Title: Phosphoglucomutase-1 (JEQ12_000415) in Ovis aries

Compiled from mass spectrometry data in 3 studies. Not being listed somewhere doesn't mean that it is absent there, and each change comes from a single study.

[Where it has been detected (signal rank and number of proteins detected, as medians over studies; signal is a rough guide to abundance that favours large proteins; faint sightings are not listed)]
- liver — #110 of 4800 (1 study)
- lymphatic muscle cells — #160 of 770 (1 study)

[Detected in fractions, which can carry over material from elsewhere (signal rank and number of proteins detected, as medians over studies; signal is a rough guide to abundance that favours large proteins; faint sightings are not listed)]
- amniotic epithelial cells, microvesicle-depleted culture medium — #560 of 2100 (1 study)
- amniotic epithelial cells, culture medium — #630 of 2400 (1 study)